Title: ndhU – NAD(P)H-quinone oxidoreductase subunit U, chloroplastic in Arabidopsis thaliana

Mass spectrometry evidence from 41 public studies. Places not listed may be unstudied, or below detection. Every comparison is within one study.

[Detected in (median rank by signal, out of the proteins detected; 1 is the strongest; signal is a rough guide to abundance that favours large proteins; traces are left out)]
- rosette; rank 980 of 4600 (2 studies, 740 to 1200)
- whole plant; rank 1200 of 4600 (3 studies, 600 to 1300)
- leaf; rank 940 of 2500 (11 studies, middle half 840 to 1000)
- shoot; rank 1500 of 4100 (4 studies, 1100 to 2100)
- seedling; rank 1800 of 4500 (12 studies, middle half 1400 to 2000)
- seedling (Arabidopsis thaliana with Actinacidiphila bryophytorum); rank 1400 of 2400 (1 study)
- seedling (Arabidopsis thaliana with Actinacidiphila cocklensis); rank 1500 of 2400 (1 study)
- leaf epidermis; rank 2200 of 3700 (1 study)
- leaf epidermis (Arabidopsis thaliana with Fusarium graminearum); rank 2300 of 3600 (1 study)

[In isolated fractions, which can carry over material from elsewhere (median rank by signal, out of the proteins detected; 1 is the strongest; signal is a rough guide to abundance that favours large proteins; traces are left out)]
- shoot, thylakoids; rank 150 of 2600 (1 study)
- chloroplasts; rank 240 of 3700 (1 study)
- leaf, thylakoid membranes; rank 170 of 1100 (3 studies, 150 to 250)
- thylakoid, stroma lamellae; rank 100 of 410 (1 study)
- leaf, chloroplasts; rank 380 of 1400 (1 study)

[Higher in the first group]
- whole seedlings of Arabidopsis thaliana Col-0 grown 3 days in the dark | 72 h white light vs 0 h (etiolated) | 2.2× (n=3)
- whole seedlings of Arabidopsis thaliana Col-0 grown 3 days in the dark | 96 h white light vs 0 h (etiolated) | 2.6× (n=3)

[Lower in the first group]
- rosette leaves of Arabidopsis thaliana Col-0 plants | combined high light and chilling stress (72 h) vs control conditions, in Col-0 | 1.6× (n=3)
- rosette leaves of hydroponically grown Arabidopsis thaliana Col-0 plants | iron deficiency vs control | 2.7× (n=4)
- rosette leaves of hydroponically grown Arabidopsis thaliana Col-0 plants | simultaneous copper and iron deficiency vs control | 2.3× (n=4)
- leaves of 28-day-old Arabidopsis thaliana plants | pNHP1 line vs wild type | 1.6× (n=3)
- leaves of 28-day-old Arabidopsis thaliana plants | pNHP2 line vs wild type | 1.7× (n=3)
- seedlings of Arabidopsis thaliana Col-0 | gun1-101 clpc1 double mutant (20 days) vs wild type (11 days) | 5.4× (n=3)
- seedlings of Arabidopsis thaliana Col-0 | 150 mM NaCl for 2 days vs untreated, in Col-0 | 2.1× (n=3)
- 6-day-old Arabidopsis thaliana Col-0 seedlings | lincomycin vs untreated, in Col-0 | quantified only in Col-0 control (n=3)
- 8-day-old dark-grown seedlings of Arabidopsis thaliana | lon1-1 mutant vs wild type Col-0 | 2× (n=3)
- whole Arabidopsis thaliana plants | var1-1 mutant vs wild type, under cold stress at 12 °C | quantified only in WT cold (n=3)
- shoots of 14-day-old Arabidopsis thaliana seedlings grown on MS Gelzan plates | proUBQ10::sfGFP-MfnG (OMY-producing) vs wild type | 2.6× (n=3)

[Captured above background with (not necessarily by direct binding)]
- anti-GFP pull-downs from leaves of adult Arabidopsis thaliana plants inoculated with Pseudomonas syringae pv. tomato DC3000 hrcC- | YFP-RH3 pull-down vs untransformed control, Pst DC3000 hrcC- inoculated | 4.4× (n=3)
- anti-GFP pull-downs from leaves of adult Arabidopsis thaliana plants inoculated with Pseudomonas syringae pv. tomato DC3000 (HopZ1a) | YFP-RH3 pull-down vs untransformed control, Pst DC3000 (HopZ1a) inoculated | 3× (n=3)
- anti-GFP pull-downs from three-week-old Arabidopsis thaliana plants | SWP73B-YFP pull-down vs YFP-only control | quantified only in SWP73B bait (n=6)